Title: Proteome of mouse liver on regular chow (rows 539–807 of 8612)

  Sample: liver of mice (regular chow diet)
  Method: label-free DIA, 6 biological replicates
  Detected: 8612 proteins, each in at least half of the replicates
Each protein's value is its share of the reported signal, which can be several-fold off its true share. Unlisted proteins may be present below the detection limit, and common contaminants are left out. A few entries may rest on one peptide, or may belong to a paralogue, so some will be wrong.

Mitochondrial ornithine transporter 1 (Slc25a15): 0.027%; Calnexin (Canx): 0.027%; Complement component 1 Q subcomponent-binding protein, mitochondrial (C1qbp): 0.027%; Proteasome subunit alpha type-6 (Psma6): 0.026%; Iodotyrosine deiodinase 1 (Iyd): 0.026%; NADH dehydrogenase [ubiquinone] iron-sulfur protein 7, mitochondrial (Ndufs7): 0.026%; Serum paraoxonase/arylesterase 1 (Pon1): 0.026%; Electrogenic aspartate/glutamate antiporter SLC25A12, mitochondrial (Slc25a12): 0.026%; Large ribosomal subunit protein uL2 (Rpl8): 0.026%; Protein ERGIC-53 (Lman1): 0.026%; Glycogen debranching enzyme (Agl): 0.026%; NADH dehydrogenase [ubiquinone] 1 beta subcomplex subunit 9 (Ndufb9): 0.026%.
Ras-related protein Rab-11A (Rab11a): 0.026%; Large ribosomal subunit protein uL16 (Rpl10): 0.026%; Galectin-9 (Lgals9): 0.026%; Glutathione S-transferase Mu 3 (Gstm3): 0.026%; Stress-induced-phosphoprotein 1 (Stip1): 0.025%; Alanine--tRNA ligase, cytoplasmic (Aars1): 0.025%; Dihydropyrimidine dehydrogenase [NADP(+)] (Dpyd): 0.025%; Glutathione S-transferase theta-3 (Gstt3): 0.025%; Citramalyl-CoA lyase, mitochondrial (Clybl): 0.025%; Vesicular integral-membrane protein VIP36 (Lman2): 0.025%; Large ribosomal subunit protein uL3 (Rpl3): 0.025%; Cytochrome P450 (Cyp2d22): 0.025%.
Aspartate--tRNA ligase, cytoplasmic (Dars1): 0.025%; Flavin-containing monooxygenase 1 (Fmo1): 0.025%; Glutathione S-transferase Mu 6 (Gstm6): 0.025%; Ceramide synthase 2 (Cers2): 0.025%; Hydroxymethylglutaryl-CoA lyase, mitochondrial (Hmgcl): 0.025%; Collagen alpha-1(I) chain (Col1a1): 0.024%; Asialoglycoprotein receptor 1 (Asgr1): 0.024%; Poly(rC)-binding protein 2 (Pcbp2): 0.024%; Probable D-lactate dehydrogenase, mitochondrial (Ldhd): 0.024%; Plastin-2 (Lcp1): 0.024%; Choline/ethanolaminephosphotransferase 1 (Cept1): 0.024%; T-complex protein 1 subunit delta (Cct4): 0.024%.
Probable ATP-dependent RNA helicase DDX17 (Ddx17): 0.024%; High mobility group protein B1 (Hmgb1): 0.024%; Alpha-1-antitrypsin 1-2 (Serpina1b): 0.024%; Cytochrome P450 2J5 (Cyp2j5): 0.024%; Dehydrogenase/reductase SDR family member 1 (Dhrs1): 0.024%; Proteasome subunit alpha type-3 (Psma3): 0.024%; NADH dehydrogenase [ubiquinone] 1 beta subcomplex subunit 5, mitochondrial (Ndufb5): 0.024%; Ethylmalonyl-CoA decarboxylase (Echdc1): 0.024%; Tropomyosin beta chain (Tpm2): 0.024%; Aromatic-L-amino-acid decarboxylase (Ddc): 0.024%; Large ribosomal subunit protein eL20 (Rpl18a): 0.024%; Glutathione S-transferase (Gsta5): 0.024%.
AP-1 complex subunit beta-1 (Ap1b1): 0.023%; Guanine nucleotide-binding protein G(I)/G(S)/G(T) subunit beta-2 (Gnb2): 0.023%; Pyruvate kinase PKM (Pkm): 0.023%; Macrophage migration inhibitory factor (Mif): 0.023%; Thioredoxin-like protein 1 (Txnl1): 0.023%; NADH dehydrogenase [ubiquinone] iron-sulfur protein 2, mitochondrial (Ndufs2): 0.023%; Cathepsin Z (Ctsz): 0.023%; 3-mercaptopyruvate sulfurtransferase (Mpst): 0.023%; Mitochondrial 2-oxoglutarate/malate carrier protein (Slc25a11): 0.023%; Choline dehydrogenase, mitochondrial (Chdh): 0.023%; Kynurenine/alpha-aminoadipate aminotransferase, mitochondrial (Aadat): 0.023%; Rho GDP-dissociation inhibitor 1 (Arhgdia): 0.023%.
Very-long-chain 3-oxoacyl-CoA reductase (Hsd17b12): 0.023%; Carboxymethylenebutenolidase homolog (Cmbl): 0.023%; Myosin-9 (Myh9): 0.023%; Guanidino acid hydrolase, mitochondrial (Agmat): 0.023%; Surfeit locus protein 4 (Surf4): 0.022%; Acireductone dioxygenase (Adi1): 0.022%; Protein-glutamine gamma-glutamyltransferase 2 (Tgm2): 0.022%; Glycine cleavage system H protein, mitochondrial (Gcsh): 0.022%; Mitochondrial import inner membrane translocase subunit Tim13 (Timm13): 0.022%; UDP-glucuronosyltransferase 3A1 (Ugt3a1): 0.022%; Thioredoxin reductase 1, cytoplasmic (Txnrd1): 0.022%; NADH dehydrogenase [ubiquinone] iron-sulfur protein 3, mitochondrial (Ndufs3): 0.022%.
Cytochrome P450 2A5 (Cyp2a5): 0.022%; Tubulin beta-5 chain (Tubb5): 0.022%; H-2 class I histocompatibility antigen, Q10 alpha chain (H2-Q10): 0.022%; Sterol-4-alpha-carboxylate 3-dehydrogenase, decarboxylating (Nsdhl): 0.022%; Hepatic sodium/bile acid cotransporter (Slc10a1): 0.022%; 2-Hydroxyacid oxidase 1 (Hao1): 0.022%; Lysosomal acid lipase/cholesteryl ester hydrolase (Lipa): 0.022%; Cystathionine beta-synthase (Cbs): 0.022%; UMP-CMP kinase (Cmpk1): 0.022%; Clathrin light chain A (Clta): 0.022%; Serine/arginine-rich splicing factor 4 (Srsf4): 0.022%; Glycogen [starch] synthase, liver (Gys2): 0.022%.
Proline dehydrogenase 1, mitochondrial (Prodh): 0.022%; Phytanoyl-CoA dioxygenase, peroxisomal (Phyh): 0.022%; Alpha-tocopherol transfer protein (Ttpa): 0.022%; T-complex protein 1 subunit zeta (Cct6a): 0.022%; Mannosyl-oligosaccharide glucosidase (Mogs): 0.022%; Small ribosomal subunit protein uS10 (Rps20): 0.021%; Signal peptide peptidase (Hm13): 0.021%; Sulfite oxidase, mitochondrial (Suox): 0.021%; Transmembrane emp24 domain-containing protein 10 (Tmed10): 0.021%; Cytochrome P450, family 2, subfamily c, polypeptide 67 (Cyp2c67): 0.021%; Small nuclear ribonucleoprotein E (Snrpe): 0.021%; Cytochrome c1, heme protein, mitochondrial (Cyc1): 0.021%.
Membrane-associated progesterone receptor component 2 (Pgrmc2): 0.021%; ATP-dependent RNA helicase DDX3Y (Ddx3y): 0.021%; Thiopurine S-methyltransferase (Tpmt): 0.021%; Glutaminase liver isoform, mitochondrial (Gls2): 0.021%; 3-hydroxyisobutyryl-CoA hydrolase, mitochondrial (Hibch): 0.021%; NADH dehydrogenase [ubiquinone] flavoprotein 1, mitochondrial (Ndufv1): 0.021%; Large ribosomal subunit protein eL42 (Rpl36a): 0.021%; Spermidine synthase (Srm): 0.02%; Succinate-semialdehyde dehydrogenase, mitochondrial (Aldh5a1): 0.02%; Coatomer subunit delta (Arcn1): 0.02%; Dolichyl-diphosphooligosaccharide--protein glycosyltransferase subunit STT3A (Stt3a): 0.02%; 1,4-alpha-glucan-branching enzyme (Gbe1): 0.02%.
Isobutyryl-CoA dehydrogenase, mitochondrial (Acad8): 0.02%; 26S proteasome regulatory subunit 6A (Psmc3): 0.02%; Aspartyl aminopeptidase (Dnpep): 0.02%; Spliceosome RNA helicase Ddx39b (Ddx39b): 0.02%; Proteasome subunit beta type-1 (Psmb1): 0.02%; Fructose-bisphosphate aldolase A (Aldoa): 0.02%; Sulfide:quinone oxidoreductase, mitochondrial (Sqor): 0.02%; 26S proteasome non-ATPase regulatory subunit 2 (Psmd2): 0.02%; Bifunctional glutamate/proline--tRNA ligase (Eprs1): 0.02%; T-complex protein 1 subunit theta (Cct8): 0.02%; Enoyl-CoA delta isomerase 2 (Eci2): 0.02%; Ubiquitin-conjugating enzyme E2 L3 (Ube2l3): 0.02%.
Coatomer subunit beta' (Copb2): 0.02%; Guanine nucleotide-binding protein G(i) subunit alpha-2 (Gnai2): 0.02%; Cytoskeleton-associated protein 5 (Ckap5): 0.02%; Tetratricopeptide repeat protein 38 (Ttc38): 0.019%; Protein transport protein Sec61 subunit alpha isoform 1 (Sec61a1): 0.019%; Nucleophosmin (Npm1): 0.019%; Translationally-controlled tumor protein (Tpt1): 0.019%; Adenosine 5'-monophosphoramidase HINT2 (Hint2): 0.019%; Actin-related protein 2/3 complex subunit 2 (Arpc2): 0.019%; Isoamyl acetate-hydrolyzing esterase 1 homolog (Iah1): 0.019%; Transthyretin (Ttr): 0.019%; DnaJ homolog subfamily C member 3 (Dnajc3): 0.019%.
T-complex protein 1 subunit beta (Cct2): 0.019%; Isochorismatase domain-containing protein 2A (Isoc2a): 0.019%; Thioredoxin domain-containing protein 5 (Txndc5): 0.019%; Glutathione reductase, mitochondrial (Gsr): 0.019%; Bifunctional 3'-phosphoadenosine 5'-phosphosulfate synthase 2 (Papss2): 0.019%; Estradiol 17-beta-dehydrogenase 2 (Hsd17b2): 0.019%; Thyroid hormone-inducible hepatic protein (Thrsp): 0.019%; ATP-dependent RNA helicase DDX3X (Ddx3x): 0.019%; Very-long-chain (3R)-3-hydroxyacyl-CoA dehydratase 3 (Hacd3): 0.019%; Kininogen-1 (Kng1): 0.019%; Solute carrier organic anion transporter family member 1B2 (Slco1b2): 0.019%; Coatomer subunit gamma-1 (Copg1): 0.019%.
Lon protease homolog, mitochondrial (Lonp1): 0.019%; Proteasome activator complex subunit 2 (Psme2): 0.019%; N(G),N(G)-dimethylarginine dimethylaminohydrolase 1 (Ddah1): 0.019%; Vesicle-associated membrane protein-associated protein A (Vapa): 0.019%; Peptidyl-prolyl cis-trans isomerase FKBP1A (Fkbp1a): 0.019%; Ubiquitin-conjugating enzyme E2 D2B (Ube2d2b): 0.018%; Hsc70-interacting protein (St13): 0.018%; GDH/6PGL endoplasmic bifunctional protein (H6pd): 0.018%; Serine/arginine-rich splicing factor 3 (Srsf3): 0.018%; Myosin regulatory light chain 12B (Myl12b): 0.018%; T-complex protein 1 subunit alpha (Tcp1): 0.018%; Prostaglandin E synthase 3 (Ptges3): 0.018%.
Proteasome subunit beta type-7 (Psmb7): 0.018%; Bile acid-CoA:amino acid N-acyltransferase (Baat): 0.018%; Actin-related protein 2/3 complex subunit 4 (Arpc4): 0.018%; Haloacid dehalogenase-like hydrolase domain-containing protein 3 (Hdhd3): 0.018%; NADH dehydrogenase [ubiquinone] iron-sulfur protein 4, mitochondrial (Ndufs4): 0.018%; Indoleamine 2,3-dioxygenase 2 (Ido2): 0.018%; 26S proteasome non-ATPase regulatory subunit 14 (Psmd14): 0.018%; Acyl-coenzyme A thioesterase 1 (Acot1): 0.018%; Mitochondrial import inner membrane translocase subunit Tim8 A (Timm8a1): 0.018%; Asparagine--tRNA ligase, cytoplasmic (Nars1): 0.018%; Carboxylesterase 1C (Ces1c): 0.018%; 2-oxoglutarate dehydrogenase complex component E1 (Ogdh): 0.018%.
MICOS complex subunit Mic60 (Immt): 0.018%; 26S proteasome regulatory subunit 8 (Psmc5): 0.018%; Kynurenine--oxoglutarate transaminase 1 (Kyat1): 0.018%; Ethanolamine-phosphate cytidylyltransferase (Pcyt2): 0.018%; UV excision repair protein RAD23 homolog B (Rad23b): 0.018%; ADP-ribosylation factor 6 (Arf6): 0.018%; Low molecular weight phosphotyrosine protein phosphatase (Acp1): 0.018%; Methyltransferase-like 26 (Mettl26): 0.017%; UDP-glucuronosyltransferase (Ugt2b35): 0.017%; Leucine-rich PPR motif-containing protein, mitochondrial (Lrpprc): 0.017%; Hepatoma-derived growth factor (Hdgf): 0.017%; Beta-2-microglobulin (B2m): 0.017%.
Cytochrome c oxidase subunit NDUFA4 (Ndufa4): 0.017%; Obg-like ATPase 1 (Ola1): 0.017%; Inorganic pyrophosphatase 2, mitochondrial (Ppa2): 0.017%; 60 kDa lysophospholipase (Aspg): 0.017%; Solute carrier organic anion transporter family member 1A1 (Slco1a1): 0.017%; Mitochondrial glutamate carrier 1 (Slc25a22): 0.017%; Gap junction beta-1 protein (Gjb1): 0.017%; Methylmalonyl-CoA mutase, mitochondrial (Mmut): 0.017%; AP-2 complex subunit beta (Ap2b1): 0.017%; Xanthine dehydrogenase/oxidase (Xdh): 0.017%; Vinculin (Vcl): 0.017%; Pyridoxal phosphate homeostasis protein (Plpbp): 0.017%.
Galactokinase (Galk1): 0.017%; Actin-related protein 2 (Actr2): 0.017%; Dihydrofolate reductase (Dhfr): 0.017%; Heterogeneous nuclear ribonucleoprotein D0 (Hnrnpd): 0.017%; Threonine--tRNA ligase 1, cytoplasmic (Tars1): 0.017%; Acyl-protein thioesterase 1 (Lypla1): 0.017%; Tubulin beta-2A chain (Tubb2a): 0.017%; Mitochondrial carrier homolog 2 (Mtch2): 0.017%; Acyl-CoA-binding domain-containing protein 5 (Acbd5): 0.017%; Fibrinogen gamma chain (Fgg): 0.017%; Nucleobindin-1 (Nucb1): 0.017%; Eukaryotic initiation factor 4A-II (Eif4a2): 0.017%.
Transforming protein RhoA (Rhoa): 0.017%; Proteasome subunit alpha type-2 (Psma2): 0.017%; Plastin-3 (Pls3): 0.017%; Actin-related protein 3 (Actr3): 0.017%; Regulator of microtubule dynamics protein 3 (Rmdn3): 0.017%; Glucosidase 2 subunit beta (Prkcsh): 0.016%; Gamma-butyrobetaine dioxygenase (Bbox1): 0.016%; Lanosterol 14-alpha demethylase (Cyp51a1): 0.016%; T-complex protein 1 subunit eta (Cct7): 0.016%; Heat shock 70 kDa protein 4 (Hspa4): 0.016%; Epidermal growth factor receptor (Egfr): 0.016%; Fatty acid-binding protein 5 (Fabp5): 0.016%.
Eukaryotic translation initiation factor 4 gamma 1 (Eif4g1): 0.016%; Ubiquitin-conjugating enzyme E2 variant 2 (Ube2v2): 0.016%; Src substrate cortactin (Cttn): 0.016%; NAD kinase 2, mitochondrial (Nadk2): 0.016%; Carnitine O-palmitoyltransferase 1, liver isoform (Cpt1a): 0.016%; 14-3-3 protein gamma (Ywhag): 0.016%; Eukaryotic translation initiation factor 3 subunit H (Eif3h): 0.016%; Proteasome subunit beta type-2 (Psmb2): 0.016%; Carboxypeptidase Q (Cpq): 0.016%; Collagen alpha-1(VI) chain (Col6a1): 0.016%; Carboxylic ester hydrolase (Ces2f): 0.016%; Sideroflexin-1 (Sfxn1): 0.016%.
2-amino-3-ketobutyrate coenzyme A ligase, mitochondrial (Gcat): 0.016%; Isocitrate dehydrogenase [NAD] subunit alpha, mitochondrial (Idh3a): 0.016%; Alpha-2-HS-glycoprotein (Ahsg): 0.016%; Basigin (Bsg): 0.016%; Ras-related protein Rab-14 (Rab14): 0.016%; Signal peptidase complex subunit 3 (Spcs3): 0.016%; 14-3-3 protein eta (Ywhah): 0.016%; 26S proteasome regulatory subunit 7 (Psmc2): 0.015%; Cell division control protein 42 homolog (Cdc42): 0.015%; 26S proteasome regulatory subunit 6B (Psmc4): 0.015%; T-complex protein 1 subunit epsilon (Cct5): 0.015%; Heterogeneous nuclear ribonucleoprotein M (Hnrnpm): 0.015%.
Sorting and assembly machinery component 50 homolog (Samm50): 0.015%; Ras-related protein Rab-4A (Rab4a): 0.015%; Ras-related protein Rab-10 (Rab10): 0.015%; Filamin-B (Flnb): 0.015%; Cofilin-2 (Cfl2): 0.015%; Bifunctional phosphoribosylaminoimidazole carboxylase/phosphoribosylaminoimidazole succinocarboxamide synthetase (Paics): 0.015%; Methylcrotonoyl-CoA carboxylase beta chain, mitochondrial (Mccc2): 0.015%; Ras-related C3 botulinum toxin substrate 1 (Rac1): 0.015%; Acetyl-coenzyme A synthetase, cytoplasmic (Acss2): 0.015%; 26S proteasome non-ATPase regulatory subunit 7 (Psmd7): 0.015%; 6-phosphogluconate dehydrogenase, decarboxylating (Pgd): 0.015%; Myosin regulatory light polypeptide 9 (Myl9): 0.015%.
Alanine aminotransferase 2 (Gpt2): 0.015%; Glycerol kinase (Gk): 0.015%; Transmembrane emp24 domain-containing protein 9 (Tmed9): 0.015%; Prostaglandin reductase 2 (Ptgr2): 0.015%; Prolow-density lipoprotein receptor-related protein 1 (Lrp1): 0.015%; MICOS complex subunit Mic19 (Chchd3): 0.015%; Oxygen-dependent coproporphyrinogen-III oxidase, mitochondrial (Cpox): 0.015%; AP-2 complex subunit alpha-1 (Ap2a1): 0.015%; NADH dehydrogenase [ubiquinone] 1 beta subcomplex subunit 7 (Ndufb7): 0.015%; Large ribosomal subunit protein bL12m (Mrpl12): 0.015%; N-acetylneuraminate-9-phosphate synthase (Nans): 0.015%; Heat shock protein 75 kDa, mitochondrial (Trap1): 0.015%.
Mitochondrial amidoxime-reducing component 1 (Mtarc1): 0.015%; Acyl-CoA dehydrogenase family member 11 (Acad11): 0.015%; Vitamin K epoxide reductase complex subunit 1 (Vkorc1): 0.015%; Mesencephalic astrocyte-derived neurotrophic factor (Manf): 0.015%; F-actin-capping protein subunit alpha-2 (Capza2): 0.015%.